A6QM09 Ig-like domain-containing protein, Bos taurus

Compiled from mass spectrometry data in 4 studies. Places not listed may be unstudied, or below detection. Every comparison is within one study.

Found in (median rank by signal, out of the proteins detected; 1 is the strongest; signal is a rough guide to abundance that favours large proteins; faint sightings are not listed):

blood plasma [no. 8 of 260 (1 study)]
cumulus cells [no. 130 of 2100 (1 study)]
submandibular gland [no. 1200 of 3100 (1 study)]
rumen epithelium [no. 1400 of 3000 (1 study)]